Title: Paracoccidioides brasiliensis PADG_07420 Transaldolase

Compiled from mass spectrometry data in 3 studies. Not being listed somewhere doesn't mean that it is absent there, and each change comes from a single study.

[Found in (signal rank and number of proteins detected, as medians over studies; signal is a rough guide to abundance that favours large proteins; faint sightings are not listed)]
yeast cells: rank 50 of 1200 (1 study)
cultured cells: rank 62 of 1000 (2 studies, 30 to 95)

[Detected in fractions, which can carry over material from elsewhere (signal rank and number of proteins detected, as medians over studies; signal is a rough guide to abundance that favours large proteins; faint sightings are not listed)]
cultured cells, extracellular vesicles: rank 92 of 660 (1 study)